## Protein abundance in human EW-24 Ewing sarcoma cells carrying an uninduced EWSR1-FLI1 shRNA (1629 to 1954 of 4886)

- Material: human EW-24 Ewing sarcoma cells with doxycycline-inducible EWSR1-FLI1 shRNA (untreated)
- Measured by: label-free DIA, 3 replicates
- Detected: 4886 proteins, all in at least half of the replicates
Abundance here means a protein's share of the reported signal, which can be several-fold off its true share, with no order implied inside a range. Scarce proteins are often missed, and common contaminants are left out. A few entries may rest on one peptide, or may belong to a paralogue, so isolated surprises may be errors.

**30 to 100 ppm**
- AAK1
- AARSD1
- ABCB6
- ACAD9
- ACOX1
- ACP1
- ACTN2
- ADPRS
- AGRN
- AHCTF1
- AK1
- AKR7A2
- ALDH4A1
- ANK3
- ANKHD1
- ANKRA2
- ANXA11
- AP3M1
- APPL1
- ARAP1
- ARFGAP1
- ARHGAP35
- ARHGEF12
- ARIH1
- ARL1
- ASH2L
- BCAS3
- BCAT2
- BDH2
- CADM4
- CAPNS1
- CARS1
- CAST
- CCDC6
- CDC27
- CDK5RAP3
- CDV3
- CELF1
- CES4A
- CHCHD1
- CLIP1
- CLPTM1L
- CNIH4
- COPS5
- COPS6
- CORO7
- CPNE1
- CRK
- CRYBG3
- CRYZ
- CTBP1
- CTNNB1
- CTNNBL1
- CTR9
- CUL2
- CWC27
- CYB5A
- CYP51A1
- DDRGK1
- DDX19A
- DDX50
- DENND5A
- DENR
- DIP2B
- DIS3
- DNAJC2
- DNM2
- DNTTIP2
- DOCK8
- DPP8
- DTYMK
- DYNC1LI2
- ECHDC1
- EDF1
- EEA1
- EHHADH
- EIF2AK2
- EMC3
- EMD
- ENG
- ENSA
- ERF
- ERLIN2
- EXOC4
- EXOSC6
- EXOSC9
- FADS2
- FBXO22
- FKBP2
- FLAD1
- FLOT2
- FOCAD
- FTO
- FXR2
- GALNT2
- GAR1
- GBA1
- GBP2
- GFUS
- GGCT
- GIGYF2
- GMPPA
- GMPPB
- GMPR2
- GNG5
- GNL1
- GNPDA1
- GOLGA4
- GORASP2
- GRB2
- GRHPR
- GTF2B
- GTF2F1
- GTF2H1
- GTPBP1
- HBS1L
- HEXIM1
- HIBCH
- HK1
- HNRNPLL
- HSDL2
- HSPBP1
- HTT
- IFIT3
- IFT25
- IK
- ILVBL
- INTS3
- IRF2BP2
- ITGB6
- ITPR2
- IVD
- JAM3
- KIF11
- KIF20A
- KIF2A
- LARP7
- LAS1L
- LMO7
- LMTK2
- LPP
- LSM7
- LZIC
- MAD2L1
- MAP2K2
- MAP2K3
- MESD
- MMUT
- MORF4L2
- MOV10
- MPHOSPH10
- MPI
- MRE11
- MRI1
- MRPL1
- MRPL19
- MRPL2
- MRPL37
- MRPL38
- MRPL4
- MRPS2
- MTA1
- MTHFD2
- MTR
- MTX1
- MYH14
- MYO1B
- MYO9B
- NAA50
- NADK2
- NCOR2
- NDRG3
- NDUFA10
- NDUFA4
- NDUFB11
- NDUFB4
- NHP2
- NIFK
- NOC2L
- NOL6
- NOP14
- NSDHL
- NTPCR
- NUDCD3
- NUDT12
- NUP37
- NUP43
- NUP85
- NXF1
- OGFR
- OR1M1
- PALLD
- PAPOLA
- PARN
- PBRM1
- PC
- PDLIM7
- PFN2
- PICALM
- PITHD1
- PITPNA
- PLBD2
- PLRG1
- PLXNB2
- PNPT1
- PODN
- POLD1
- POLR1A
- POLR2E
- PPAT
- PPID
- PPM1B
- PPM1F
- PPP1CA
- PPP1R10
- PPP1R7
- PPP4R2
- PPP6C
- PQBP1
- PREB
- PRKAA1
- PRRC1
- PRX
- PSAP
- PSMB6
- PTBP2
- PTCD3
- PTGR1
- PTPRF
- PTRH2
- PUM3
- QRICH1
- QTRT1
- RAB3GAP1
- RAB6A
- RABGAP1
- RALGAPB
- RANBP3
- RAP1GAP
- RAP1GDS1
- RASGRP4
- RBM10
- RBM34
- RCN1
- RELA
- RFC2
- RFC4
- RHOA
- RHOB
- RHOT1
- RHOT2
- RNF20
- RNF40
- RPL26
- RPRD1A
- RPTOR
- RTF1
- SAP18
- SBDS
- SCARB2
- SCFD1
- SEC61A1
- SEH1L
- SF3A2
- SF3B6
- SH3GL1
- SIPA1
- SLC16A1
- SLC25A11
- SLC25A6
- SMAD4
- SMARCE1
- SNRPF
- SNX9
- SPCS2
- SRPRA
- SRSF4
- SSR3
- ST13
- STT3B
- STXBP1
- SUFU
- SUGP2
- SUGT1
- SYNM
- TATDN1
- TBC1D15
- TBCA
- TBCE
- TBL1XR1
- TECR
- TEX10
- TFAM
- TIA1
- TIPARP
- TKFC
- TLR2
- TMED2
- TMEM43
- TNC
- TOMM20
- TOPBP1
- TOR1AIP1
- TPT1
- TRMT112
- TXLNA
- TXN
- UBE2V2
- UBE2Z
- UBE4B
- UBR5
- UFC1
- UFM1
- USP24
- USP47
- VAV2
- WDR18
- WDR36
- WDR48
- WDR5
- WDR82
- XAB2
- YKT6
- YLPM1
- YRDC
- ZPR1